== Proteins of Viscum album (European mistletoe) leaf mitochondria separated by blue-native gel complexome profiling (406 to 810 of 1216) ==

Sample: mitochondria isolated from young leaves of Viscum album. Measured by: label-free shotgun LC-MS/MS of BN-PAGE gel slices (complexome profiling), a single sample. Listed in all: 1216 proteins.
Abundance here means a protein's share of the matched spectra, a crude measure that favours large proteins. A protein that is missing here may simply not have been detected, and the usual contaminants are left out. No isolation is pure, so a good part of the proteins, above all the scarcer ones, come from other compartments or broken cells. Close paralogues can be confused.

406. VaGs18287, Elongation factor Tu: 0.044%
407. TRINITY_DN153622_c0_g2_i1: 0.043%
408. VaGs27861, Leucine--tRNA ligase: 0.043%
409. VaGs38170, zinc finger protein VAR3, chloroplastic-like: 0.043%
410. VaGs18323, Pentatricopeptide repeat-containing protein At1g60770: 0.043%
411. VaGs36851, Mitochondrial import receptor subunit TOM6 homolog: 0.043%
412. VaGs07120, Valine--tRNA ligase: 0.043%
413. VaGs21288, Protein IN CHLOROPLAST ATPASE BIOGENESIS, chloroplastic: 0.042%
414. TRINITY_DN153152_c0_g2_i1: 0.042%
415. TRINITY_DN164530_c1_g10_i1, endoplasmin homolog: 0.042%
416. TRINITY_DN156976_c0_g1_i2: 0.042%
417. VaGs18645, Diaminopimelate decarboxylase 2, chloroplastic: 0.042%
418. TRINITY_DN165366_c2_g12_i1: 0.042%
419. TRINITY_DN116612_c0_g1_i1: 0.042%
420. TRINITY_DN141510_c0_g1_i1, Cytochrome c maturation protein CcmFN: 0.041%
421. VaGs13476, Hflx-type G domain-containing protein: 0.041%
422. VaGs03912, No Annotation: 0.041%
423. TRINITY_DN279271_c0_g1_i1: 0.041%
424. TRINITY_DN154992_c3_g4_i1: 0.041%
425. TRINITY_DN156128_c0_g1_i1: 0.041%
426. VaGs23982, Luminal-binding protein 5: 0.04%
427. TRINITY_DN148231_c0_g4_i5: 0.04%
428. TRINITY_DN57495_c0_g1_i1, p-loop containing nucleoside triphosphate hydrolases superfamily protein isoform 1: 0.04%
429. VaGs18520, No Annotation: 0.04%
430. VaGs07308: 0.04%
431. TRINITY_DN165888_c7_g3_i1, 2-oxoisovalerate dehydrogenase subunit alpha 2, mitochondrial: 0.04%
432. TRINITY_DN166961_c5_g2_i1: 0.039%
433. TRINITY_DN292239_c0_g2_i1: 0.039%
434. TRINITY_DN148174_c0_g2_i1, Glutaredoxin-dependent peroxiredoxin: 0.039%
435. VaGs34854, Photosystem I reaction center subunit IV, chloroplastic: 0.039%
436. VaGs33680, Adenylate kinase: 0.038%
437. VaGs28647, ATP synthase subunit a-1: 0.038%
438. TRINITY_DN122684_c1_g1_i1, CAAD domain-containing protein: 0.038%
439. TRINITY_DN145847_c1_g1_i1, DUF155 domain-containing protein: 0.038%
440. TRINITY_DN152698_c2_g2_i1, Ubiquinone biosynthesis protein COQ4 homolog, mitochondrial: 0.038%
441. VaGs29284, Putative Alpha/beta-Hydrolases superfamily protein isoform 1: 0.038%
442. TRINITY_DN151114_c0_g1_i1, Probable voltage-gated potassium channel subunit beta: 0.038%
443. VaGs30691: 0.037%
444. VaGs33462, ATP-dependent zinc metalloprotease FTSH 5, chloroplastic: 0.037%
445. VaGs14391, Probable CoA ligase CCL8: 0.037%
446. VaGs24551, Mitochondrial substrate carrier family protein: 0.037%
447. TRINITY_DN163035_c2_g2_i1, DEAD-box ATP-dependent RNA helicase 39: 0.037%
448. VaGs02200, Transmembrane protein: 0.037%
449. TRINITY_DN159653_c1_g1_i1, Mitochondrial glycoprotein: 0.037%
450. TRINITY_DN164737_c1_g19_i1: 0.037%
451. TRINITY_DN158413_c7_g2_i1, RNase H type-1 domain-containing protein: 0.037%
452. TRINITY_DN162110_c5_g1_i1, Elongation factor P isoform X1: 0.037%
453. TRINITY_DN159036_c0_g4_i1, FAD_binding_3 domain-containing protein: 0.037%
454. VaGs36452, Aldo_ket_red domain-containing protein: 0.036%
455. TRINITY_DN152688_c0_g1_i1: 0.036%
456. TRINITY_DN165983_c0_g3_i1: 0.036%
457. VaGs24317, SURF1-like protein: 0.036%
458. TRINITY_DN150167_c0_g2_i1: 0.036%
459. TRINITY_DN157311_c1_g1_i1, Peptide methionine sulfoxide reductase: 0.035%
460. TRINITY_DN144767_c0_g2_i1: 0.035%
461. TRINITY_DN134672_c0_g1_i1: 0.035%
462. TRINITY_DN152039_c0_g1_i1, DUF1279 domain-containing protein: 0.035%
463. TRINITY_DN169415_c0_g7_i2: 0.035%
464. VaGs31023, 2-methyl-6-phytyl-1,4-hydroquinone methyltransferase, chloroplastic: 0.035%
465. VaGs20008, 5_nucleotid domain-containing protein: 0.035%
466. VaGs14989, Mitochondrial inner membrane protein OXA1: 0.034%
467. VaGs24053, persulfide dioxygenase ETHE1 homolog, mitochondrial-like isoform X2: 0.034%
468. TRINITY_DN146650_c0_g10_i1: 0.034%
469. VaGs03436, Complex1_LYR_dom domain-containing protein: 0.033%
470. TRINITY_DN157528_c0_g1_i2: 0.033%
471. TRINITY_DN131811_c1_g1_i1, No Annotation: 0.033%
472. VaGs04634, Hexokinase-1: 0.033%
473. VaGs28123: 0.033%
474. VaGs01962, Chaperone protein dnaJ GFA2, mitochondrial: 0.033%
475. VaGs18247: 0.033%
476. VaGs03810, DEAD-box ATP-dependent RNA helicase 47, mitochondrial: 0.033%
477. VaGs00187, Pentatricopeptide repeat-containing protein At4g36680, mitochondrial: 0.033%
478. TRINITY_DN292444_c1_g1_i1: 0.033%
479. TRINITY_DN151450_c0_g1_i1: 0.033%
480. VaGs29901, Mitochondrial RNA-splicing protein MRS3: 0.033%
481. TRINITY_DN158321_c1_g5_i1: 0.033%
482. VaGs36771, Photosystem I reaction center subunit XI, chloroplastic: 0.033%
483. TRINITY_DN154560_c5_g3_i1: 0.033%
484. VaGs22060, uncharacterized protein LOC115752432: 0.032%
485. TRINITY_DN156000_c2_g2_i1, Aldo_ket_red domain-containing protein: 0.032%
486. VaGs35550: 0.032%
487. VaGs00460, ABC transporter D family member 1: 0.032%
488. VaGs36854, Mitochondrial import receptor subunit TOM6 homolog: 0.032%
489. VaGs30663, Inorganic diphosphatase: 0.032%
490. TRINITY_DN166222_c4_g8_i1: 0.032%
491. TRINITY_DN149196_c0_g1_i1, 30S ribosomal protein S9, mitochondrial: 0.032%
492. TRINITY_DN164408_c0_g1_i1, Ribosomal protein S3: 0.032%
493. VaGs31014, Long-chain-alcohol oxidase FAO2: 0.032%
494. TRINITY_DN143542_c0_g2_i1, 2-methoxy-6-polyprenyl-1,4-benzoquinol methylase, mitochondrial: 0.032%
495. VaGs01014, Citrate synthase: 0.032%
496. VaGs34759: 0.031%
497. TRINITY_DN166308_c6_g5_i1: 0.031%
498. TRINITY_DN162261_c0_g3_i1, Pentatricopeptide repeat-containing protein At1g08070, chloroplastic: 0.031%
499. VaGs02333, Cytochrome c biogenesis FC: 0.031%
500. TRINITY_DN161029_c35_g8_i1, Photosystem II protein D1: 0.031%
501. VaGs34254, No Annotation: 0.031%
502. VaGs29514: 0.031%
503. TRINITY_DN167396_c3_g1_i1, Pentatricopeptide repeat-containing protein: 0.031%
504. TRINITY_DN120313_c0_g1_i1, Solanesyl-diphosphate synthase 1, mitochondrial: 0.031%
505. TRINITY_DN149638_c3_g1_i1, Oxygen-evolving enhancer protein 2, chloroplastic: 0.031%
506. VaGs26794: 0.031%
507. VaGs26205, Prostaglandin E synthase 2: 0.03%
508. TRINITY_DN126185_c0_g1_i1, Protein disulfide isomerase-like 1-4: 0.03%
509. TRINITY_DN170546_c0_g1_i1, Photosystem I reaction center subunit V, chloroplastic: 0.03%
510. TRINITY_DN147786_c1_g4_i2: 0.03%
511. TRINITY_DN148987_c0_g11_i1: 0.03%
512. TRINITY_DN165557_c1_g10_i1, phosphoinositide phosphatase SAC8 isoform X4: 0.03%
513. VaGs29510, Putative B-zip transcription factor: 0.03%
514. TRINITY_DN152696_c2_g2_i1: 0.03%
515. TRINITY_DN196582_c0_g1_i1, ATP synthase subunit e, mitochondrial: 0.029%
516. VaGs37736, No Annotation: 0.029%
517. VaGs24539, Cytochrome b-c1 complex subunit Rieske, mitochondrial: 0.029%
518. VaGs23103, 20 kDa chaperonin, chloroplastic: 0.029%
519. VaGs37477, RING-H2 finger protein ATL48: 0.028%
520. VaGs14950, Polyphenol oxidase, chloroplastic: 0.028%
521. TRINITY_DN162072_c0_g5_i2, AAA domain-containing protein: 0.028%
522. VaGs14474, Aldehyde dehydrogenase: 0.028%
523. TRINITY_DN196858_c0_g1_i1, Peptidase S1C: 0.028%
524. VaGs31632, Germin-like protein: 0.028%
525. TRINITY_DN162917_c4_g2_i1, 39S ribosomal protein L46: 0.028%
526. TRINITY_DN145423_c0_g2_i1, 4a-hydroxytetrahydrobiopterin dehydratase: 0.028%
527. VaGs37223, Cytochrome f: 0.027%
528. TRINITY_DN131221_c0_g1_i1: 0.027%
529. TRINITY_DN169388_c5_g2_i1: 0.027%
530. VaGs18499, Peroxisomal 2,4-dienoyl-CoA reductase [(3E)-enoyl-CoA-producing]: 0.027%
531. VaGs38038, Succinate dehydrogenase subunit 7B, mitochondrial: 0.027%
532. VaGs08081, Acyl-coenzyme A oxidase: 0.027%
533. TRINITY_DN124164_c2_g3_i1: 0.027%
534. TRINITY_DN161635_c0_g1_i1: 0.027%
535. TRINITY_DN163504_c0_g1_i1: 0.027%
536. VaGs31134, Pentatricopeptide repeat-containing protein, mitochondrial: 0.027%
537. VaGs11230, Malate dehydrogenase: 0.027%
538. VaGs17048, Pentatricopeptide repeat: 0.026%
539. TRINITY_DN151564_c0_g1_i1, ECH_2 domain-containing protein: 0.026%
540. VaGs16072, Triose phosphate/phosphate translocator, chloroplastic: 0.026%
541. VaGs10404, IPPc domain-containing protein: 0.026%
542. TRINITY_DN143276_c2_g1_i1, Sedoheptulose-1,7-bisphosphatase, chloroplastic: 0.026%
543. VaGs16958, Pentatricopeptide repeat-containing protein: 0.025%
544. VaGs27339, Glutathione peroxidase: 0.025%
545. TRINITY_DN77516_c0_g2_i1: 0.025%
546. VaGs17744, Tocopherol cyclase: 0.025%
547. TRINITY_DN155179_c3_g8_i1: 0.025%
548. TRINITY_DN162365_c5_g5_i1, Pyruvate, phosphate dikinase: 0.024%
549. TRINITY_DN104093_c0_g1_i1: 0.024%
550. TRINITY_DN160781_c2_g6_i1: 0.024%
551. VaGs30395, Thioredoxin reductase 2: 0.024%
552. VaGs22963, uncharacterized protein LOC110769345: 0.024%
553. VaGs36872, No Annotation: 0.024%
554. TRINITY_DN50276_c0_g1_i1: 0.024%
555. VaGs35349, UCR_hinge domain-containing protein: 0.024%
556. TRINITY_DN110982_c0_g3_i1: 0.024%
557. TRINITY_DN160197_c3_g2_i1, No Annotation: 0.023%
558. TRINITY_DN98017_c1_g2_i1: 0.023%
559. VaGs24942, 28 kDa ribonucleoprotein, chloroplastic-like: 0.023%
560. VaGs24393, Putative enoyl-CoA hydratase 2, peroxisomal: 0.023%
561. VaGs36982, Acyl carrier protein 2, mitochondrial: 0.023%
562. VaGs38489: 0.023%
563. VaGs00730, Ribosomal protein L2: 0.023%
564. TRINITY_DN163223_c0_g2_i4: 0.023%
565. VaGs31100, Disease resistance protein: 0.023%
566. VaGs30293, Sacchrp_dh_NADP domain-containing protein: 0.023%
567. TRINITY_DN147630_c0_g1_i1, Electron transfer flavoprotein subunit beta, mitochondrial: 0.023%
568. TRINITY_DN152468_c0_g1_i1: 0.023%
569. TRINITY_DN151334_c0_g1_i1: 0.023%
570. TRINITY_DN155280_c0_g2_i1, Epimerase domain-containing protein: 0.023%
571. VaGs10757: 0.023%
572. VaGs38709, ubiquinol-cytochrome c reductase complex 6.7 kDa protein: 0.023%
573. TRINITY_DN159661_c0_g2_i1, Cysteine--tRNA ligase: 0.023%
574. TRINITY_DN159352_c3_g2_i1, Outer envelope pore protein 16, chloroplastic: 0.023%
575. VaGs25491, bifunctional D-cysteine desulfhydrase/1-aminocyclopropane-1-carboxylate deaminase, mitochondrial: 0.023%
576. TRINITY_DN132167_c0_g1_i1: 0.022%
577. VaGs21089, FMN-binding split barrel: 0.022%
578. VaGs27716, Pentatricopeptide repeat-containing protein: 0.022%
579. TRINITY_DN160298_c8_g4_i1, uncharacterized protein LOC110416852 isoform X1: 0.022%
580. TRINITY_DN19104_c0_g1_i1: 0.022%
581. TRINITY_DN164249_c1_g2_i1: 0.022%
582. VaGs34233, No Annotation: 0.022%
583. TRINITY_DN156067_c2_g1_i1, PI-PLC Y-box domain-containing protein: 0.022%
584. TRINITY_DN134336_c1_g1_i1: 0.022%
585. TRINITY_DN132226_c0_g1_i1: 0.022%
586. VaGs36530, No Annotation: 0.021%
587. TRINITY_DN146249_c1_g10_i1: 0.021%
588. VaGs06206, No Annotation: 0.021%
589. TRINITY_DN142818_c1_g1_i1, Mitochondrial import inner membrane translocase subunit TIM17-2: 0.021%
590. TRINITY_DN170490_c9_g1_i1, Chlorophyll a-b binding protein, chloroplastic: 0.021%
591. TRINITY_DN166590_c3_g2_i1: 0.021%
592. VaGs26712, Glycerol-3-phosphate dehydrogenase: 0.021%
593. VaGs17706, D-3-phosphoglycerate dehydrogenase 1, chloroplastic: 0.021%
594. VaGs35243, Peroxisomal membrane protein: 0.021%
595. TRINITY_DN139938_c1_g1_i1: 0.021%
596. TRINITY_DN158189_c1_g1_i1, AAA domain-containing protein: 0.021%
597. VaGs38389, No Annotation: 0.021%
598. TRINITY_DN153187_c0_g1_i1, DNA-directed RNA polymerase 3, chloroplastic: 0.02%
599. VaGs10438, RNA helicase: 0.02%
600. VaGs14150, No Annotation: 0.02%
601. VaGs00261, MlaD domain-containing protein: 0.02%
602. TRINITY_DN166444_c5_g2_i1: 0.02%
603. TRINITY_DN163230_c8_g1_i2: 0.02%
604. VaGs32547, 12-oxophytodienoate reductase 3: 0.02%
605. VaGs17298, DUF1664 domain-containing protein: 0.02%
606. VaGs09866, Fructose-bisphosphatase: 0.02%
607. VaGs02907, Cytochrome c-type biogenesis protein: 0.02%
608. TRINITY_DN134522_c0_g3_i1: 0.02%
609. TRINITY_DN164390_c0_g1_i1, Elongation factor G, chloroplastic: 0.02%
610. VaGs36789: 0.02%
611. VaGs33026, 50S ribosomal protein L30-like isoform X3: 0.02%
612. TRINITY_DN123630_c0_g1_i1: 0.02%
613. VaGs04644, Serine protease SPPA, chloroplastic: 0.02%
614. TRINITY_DN169826_c2_g9_i2: 0.02%
615. VaGs32723: 0.019%
616. TRINITY_DN158570_c3_g3_i3: 0.019%
617. VaGs26491, 50S ribosomal protein L21, mitochondrial: 0.019%
618. VaGs14782, V-type proton ATPase subunit B2: 0.019%
619. TRINITY_DN167268_c5_g18_i1: 0.019%
620. VaGs38477, PCRF domain-containing protein: 0.019%
621. VaGs36029, No Annotation: 0.019%
622. VaGs26638, No Annotation: 0.019%
623. TRINITY_DN124119_c0_g1_i1, Putative Optic atrophy 3 protein: 0.019%
624. TRINITY_DN149241_c1_g2_i1: 0.019%
625. TRINITY_DN72231_c0_g1_i1: 0.019%
626. VaGs06631, Ketol-acid reductoisomerase: 0.019%
627. VaGs17284, Dihydrolipoyl dehydrogenase, mitochondrial: 0.019%
628. TRINITY_DN161089_c1_g12_i2: 0.019%
629. VaGs17143, uncharacterized protein LOC113741674 isoform X1: 0.019%
630. VaGs11265, Short-chain dehydrogenase TIC 32 chloroplastic: 0.019%
631. VaGs09087, Heat shock cognate 70 kDa protein: 0.019%
632. VaGs26873, Uncharacterized protein: 0.019%
633. VaGs32910, Pentatricopeptide repeat-containing protein At1g55890, mitochondrial: 0.019%
634. TRINITY_DN158688_c1_g12_i1: 0.019%
635. TRINITY_DN140433_c0_g2_i1: 0.019%
636. VaGs25113, ATP synthase delta chain, chloroplastic: 0.018%
637. VaGs07274, V-type proton ATPase catalytic subunit A: 0.018%
638. TRINITY_DN147347_c3_g1_i1: 0.018%
639. TRINITY_DN115578_c0_g1_i1, No Annotation: 0.018%
640. TRINITY_DN138809_c0_g1_i1, Mitochondrial carrier protein: 0.018%
641. TRINITY_DN138138_c0_g2_i1, Ubiquitin carboxyl-terminal hydrolase: 0.018%
642. VaGs20855: 0.018%
643. VaGs29274, SHSP domain-containing protein: 0.018%
644. VaGs20500, Lactoylglutathione lyase: 0.018%
645. TRINITY_DN128957_c0_g1_i1: 0.018%
646. VaGs36003, MORN repeat-containing protein isoform 1: 0.017%
647. VaGs31930, Protein OSB3, chloroplastic/mitochondrial: 0.017%
648. TRINITY_DN65252_c0_g2_i1, No Annotation: 0.017%
649. VaGs33100, uncharacterized protein LOC113867980 isoform X3: 0.017%
650. VaGs14360, Pentatricopeptide repeat-containing protein At3g48250, chloroplastic: 0.017%
651. TRINITY_DN150556_c4_g3_i1, Protein TIC 214: 0.017%
652. TRINITY_DN292183_c0_g1_i1, Protein disulfide-isomerase: 0.017%
653. VaGs34867: 0.017%
654. TRINITY_DN150067_c1_g2_i1, Pentatricopeptide repeat-containing protein At3g13160, mitochondrial: 0.017%
655. TRINITY_DN136450_c0_g4_i1, DYW_deaminase domain-containing protein: 0.017%
656. VaGs00266, Ubiquinone biosynthesis monooxygenase COQ6, mitochondrial: 0.017%
657. TRINITY_DN149354_c1_g1_i1, No Annotation: 0.017%
658. TRINITY_DN164943_c0_g4_i1, 4-coumarate--CoA ligase: 0.017%
659. VaGs01001, N-acyl-aliphatic-L-amino acid amidohydrolase: 0.017%
660. TRINITY_DN133006_c0_g3_i1, No Annotation: 0.017%
661. VaGs18691: 0.017%
662. VaGs38523, No Annotation: 0.017%
663. VaGs23098, Photosystem II 10 kDa polypeptide, chloroplastic: 0.017%
664. VaGs25554, Translocase of chloroplast: 0.016%
665. VaGs27799, H(+)-transporting two-sector ATPase: 0.016%
666. VaGs37437, No Annotation: 0.016%
667. TRINITY_DN136802_c0_g1_i1: 0.016%
668. VaGs27356, Oxygen-evolving enhancer protein 3, chloroplastic: 0.016%
669. TRINITY_DN154471_c0_g3_i1: 0.016%
670. VaGs26311, Membrane-associated 30 kDa protein, chloroplastic: 0.016%
671. VaGs18295, Proline dehydrogenase: 0.016%
672. VaGs37063, No Annotation: 0.016%
673. VaGs20349, Aminotran_1_2 domain-containing protein: 0.016%
674. VaGs20510, Putative aldo-keto reductase isoform X1: 0.016%
675. TRINITY_DN163770_c0_g7_i1, IF3_N domain-containing protein: 0.016%
676. VaGs00172: 0.016%
677. TRINITY_DN40394_c0_g1_i1: 0.016%
678. VaGs07091, Aspartate aminotransferase: 0.016%
679. VaGs36946, Mitochondrial import receptor subunit TOM7-1: 0.016%
680. VaGs29804: 0.016%
681. TRINITY_DN153247_c0_g1_i1, Acetate--CoA ligase CCL3: 0.016%
682. VaGs29380, Ribosome-recycling factor, chloroplastic: 0.016%
683. TRINITY_DN145957_c3_g1_i1, Chlorophyll a-b binding protein 3, chloroplastic: 0.016%
684. VaGs18184, Chlorophyll a-b binding protein, chloroplastic: 0.016%
685. VaGs26657, dTMP kinase: 0.015%
686. TRINITY_DN126123_c0_g1_i1, Guanylate kinase: 0.015%
687. VaGs33255, Photosystem II reaction center protein H: 0.015%
688. TRINITY_DN166933_c4_g1_i1, NAD(P)-binding Rossmann-fold superfamily protein: 0.015%
689. TRINITY_DN95480_c1_g1_i1, Thiamine thiazole synthase 1, chloroplastic: 0.015%
690. TRINITY_DN126363_c0_g2_i1: 0.015%
691. VaGs35577, Lon protease homolog, mitochondrial: 0.015%
692. TRINITY_DN165888_c7_g1_i1, E1_dh domain-containing protein: 0.015%
693. TRINITY_DN151393_c10_g24_i1, ATP synthase subunit b, chloroplastic: 0.015%
694. TRINITY_DN100279_c0_g1_i1: 0.015%
695. VaGs20893, Ribulose-phosphate 3-epimerase, chloroplastic: 0.015%
696. TRINITY_DN163456_c2_g1_i2: 0.015%
697. TRINITY_DN168135_c2_g1_i2: 0.015%
698. TRINITY_DN169232_c3_g2_i1, RRM domain-containing protein: 0.015%
699. TRINITY_DN162137_c1_g1_i1, ATP-dependent zinc metalloprotease FTSH 11, chloroplastic/mitochondrial: 0.014%
700. TRINITY_DN144736_c1_g2_i1: 0.014%
701. VaGs29029, Protein kinase domain-containing protein: 0.014%
702. TRINITY_DN134481_c0_g1_i1, uncharacterized protein LOC104607530: 0.014%
703. TRINITY_DN145518_c0_g1_i1: 0.014%
704. TRINITY_DN154885_c0_g1_i1: 0.014%
705. VaGs12917: 0.014%
706. TRINITY_DN150807_c0_g1_i1, Mitochondrial import inner membrane translocase subunit Tim21: 0.014%
707. VaGs31588, No Annotation: 0.014%
708. VaGs32995, ABC transporter I family member 1: 0.014%
709. TRINITY_DN146202_c0_g1_i1, GrpE protein homolog: 0.014%
710. TRINITY_DN87433_c1_g2_i1: 0.014%
711. TRINITY_DN166273_c1_g4_i1: 0.014%
712. VaGs22702, Ribosomal protein: 0.014%
713. TRINITY_DN143714_c17_g1_i1, Outer envelope pore protein 16, chloroplastic: 0.014%
714. TRINITY_DN163348_c2_g1_i1, Ribonuclease P: 0.014%
715. VaGs07417, 5-methyltetrahydropteroyltriglutamate--homocysteine S-methyltransferase: 0.014%
716. TRINITY_DN61759_c0_g1_i1, PEROXIDASE_4 domain-containing protein: 0.013%
717. TRINITY_DN150179_c1_g1_i1, GYF_2 domain-containing protein: 0.013%
718. VaGs29991, Probable enoyl-CoA hydratase 1, peroxisomal: 0.013%
719. VaGs31788, Ribosomal protein L15 family protein: 0.013%
720. TRINITY_DN149271_c0_g1_i1, pentatricopeptide repeat-containing protein At1g61870, mitochondrial-like: 0.013%
721. TRINITY_DN126996_c0_g1_i1: 0.013%
722. VaGs19938, PORR domain-containing protein: 0.013%
723. VaGs37239, photosystem I reaction center subunit N, chloroplastic isoform X1: 0.013%
724. TRINITY_DN163137_c1_g4_i1: 0.013%
725. VaGs36865, No Annotation: 0.013%
726. VaGs22664, Probable ribosomal protein S11, mitochondrial: 0.013%
727. TRINITY_DN155028_c5_g1_i1, L-ascorbate peroxidase: 0.013%
728. VaGs29755, Lipoyl synthase, mitochondrial: 0.013%
729. VaGs24242: 0.013%
730. TRINITY_DN31345_c0_g1_i1, Mitochondrial import inner membrane translocase subunit TIM23-2-like protein: 0.013%
731. VaGs36103, No Annotation: 0.013%
732. VaGs13716, Nitroreductase: 0.013%
733. TRINITY_DN157049_c4_g1_i1: 0.012%
734. TRINITY_DN164205_c1_g1_i1: 0.012%
735. VaGs12690, pentatricopeptide repeat-containing protein At5g12100, mitochondrial: 0.012%
736. TRINITY_DN149738_c0_g1_i3: 0.012%
737. VaGs16938, uncharacterized protein LOC104610037: 0.012%
738. TRINITY_DN151386_c0_g2_i1: 0.012%
739. TRINITY_DN151942_c2_g3_i1, RECA_2 domain-containing protein: 0.012%
740. TRINITY_DN161645_c3_g1_i1, Prolyl endopeptidase: 0.012%
741. TRINITY_DN163274_c0_g1_i1: 0.012%
742. VaGs29137, Uricase: 0.012%
743. TRINITY_DN220319_c0_g1_i1, Superoxide dismutase: 0.012%
744. TRINITY_DN169628_c10_g7_i1: 0.012%
745. TRINITY_DN165752_c1_g12_i1, protochlorophyllide-dependent translocon component 52, chloroplastic isoform X2: 0.012%
746. TRINITY_DN157459_c0_g1_i1, No Annotation: 0.012%
747. TRINITY_DN167903_c4_g7_i3: 0.012%
748. TRINITY_DN127704_c0_g1_i1, Coiled-coil-helix-coiled-coil-helix domain-containing: 0.012%
749. VaGs10779, ATP synthase subunit b', chloroplastic: 0.012%
750. TRINITY_DN136778_c0_g2_i1, Nicotinamide adenine dinucleotide transporter 2, mitochondrial: 0.012%
751. VaGs30788, Ubiquinone biosynthesis O-methyltransferase, mitochondrial: 0.012%
752. TRINITY_DN141981_c0_g1_i1: 0.012%
753. TRINITY_DN146498_c1_g1_i1, Triosephosphate isomerase, chloroplastic: 0.012%
754. TRINITY_DN147262_c3_g1_i1, Putative ATP-dependent zinc metalloprotease FtsH: 0.012%
755. VaGs03297, Peptidase_S9 domain-containing protein: 0.012%
756. TRINITY_DN136862_c0_g1_i1, Pentatricopeptide repeat-containing protein At5g56310: 0.011%
757. TRINITY_DN168531_c2_g10_i1: 0.011%
758. VaGs02830, Peptidyl-prolyl cis-trans isomerase: 0.011%
759. TRINITY_DN158214_c1_g2_i1: 0.011%
760. TRINITY_DN166635_c4_g10_i1, Acetyl-coenzyme A carboxylase carboxyl transferase subunit beta, chloroplastic: 0.011%
761. VaGs16483, Protein PLASTID TRANSCRIPTIONALLY ACTIVE 16, chloroplastic: 0.011%
762. TRINITY_DN151060_c0_g1_i1: 0.011%
763. TRINITY_DN153997_c0_g2_i1, probable serine/threonine-protein kinase abkC: 0.011%
764. TRINITY_DN157340_c0_g1_i2: 0.011%
765. VaGs06802, CARD domain-containing protein: 0.011%
766. TRINITY_DN132662_c0_g1_i1: 0.011%
767. VaGs04174, RRM domain-containing protein: 0.011%
768. VaGs09490, No Annotation: 0.011%
769. TRINITY_DN155433_c5_g1_i1, Cytochrome b6-f complex iron-sulfur subunit, chloroplastic: 0.011%
770. VaGs32793, 50S ribosomal protein L9, chloroplastic: 0.011%
771. TRINITY_DN99687_c0_g2_i1, No Annotation: 0.01%
772. TRINITY_DN160156_c0_g10_i1, aspartyl protease AED3-like: 0.01%
773. VaGs33184, 30S ribosomal protein S8, chloroplastic: 0.01%
774. TRINITY_DN158639_c0_g4_i1, chaperone protein dnaJ 1, mitochondrial isoform X2: 0.01%
775. VaGs13686: 0.01%
776. VaGs21070, PPR_long domain-containing protein: 0.01%
777. TRINITY_DN163990_c5_g1_i1, Mitochondrial carnitine/acylcarnitine carrier-like protein: 0.01%
778. VaGs23521: 0.01%
779. VaGs22883, DUF4308 domain-containing protein: 0.01%
780. VaGs11134, Alkaline/neutral invertase: 0.01%
781. TRINITY_DN156127_c0_g1_i1: 0.01%
782. VaGs18415, Malate dehydrogenase: 0.01%
783. TRINITY_DN165451_c2_g11_i1: 0.01%
784. TRINITY_DN161519_c10_g13_i1, Probable inactive ATP-dependent zinc metalloprotease FTSHI 1, chloroplastic: 0.01%
785. VaGs09693, PKS_ER domain-containing protein: 0.0099%
786. VaGs23178, Ribosomal protein S10: 0.0099%
787. VaGs02139: 0.0099%
788. TRINITY_DN104390_c1_g2_i1: 0.0099%
789. TRINITY_DN155594_c1_g1_i1: 0.0099%
790. VaGs20634, vesicle-associated: 0.0099%
791. TRINITY_DN155248_c1_g3_i1, Flavin-containing monooxygenase: 0.0099%
792. TRINITY_DN160538_c0_g3_i1, Ribosomal_L12 domain-containing protein: 0.0099%
793. VaGs29566, Nudix hydrolase domain-containing protein: 0.0099%
794. TRINITY_DN162270_c4_g3_i1: 0.0099%
795. TRINITY_DN163593_c1_g2_i1, chaperone protein dnaJ 13: 0.0099%
796. TRINITY_DN99684_c0_g1_i1, Putative dihydropyrimidinase-like protein: 0.0099%
797. TRINITY_DN87815_c0_g4_i1, uncharacterized protein LOC105161734: 0.0099%
798. VaGs35510: 0.0099%
799. VaGs07427: 0.0099%
800. TRINITY_DN135151_c0_g2_i2: 0.0099%
801. TRINITY_DN150014_c0_g3_i1: 0.0095%
802. VaGs18710, Pentatricopeptide repeat-containing protein: 0.0095%
803. VaGs22517, (wild Malaysian banana) hypothetical protein: 0.0095%
804. VaGs19049: 0.0095%
805. VaGs09172, Heat shock protein 83: 0.0095%
806. TRINITY_DN163506_c9_g2_i1: 0.0095%
807. TRINITY_DN160966_c0_g2_i1, HMA domain-containing protein: 0.0095%
808. VaGs28340, Glutamate dehydrogenase 2: 0.0095%
809. TRINITY_DN145796_c1_g1_i1: 0.0095%
810. VaGs33333, Cytochrome b6: 0.0091%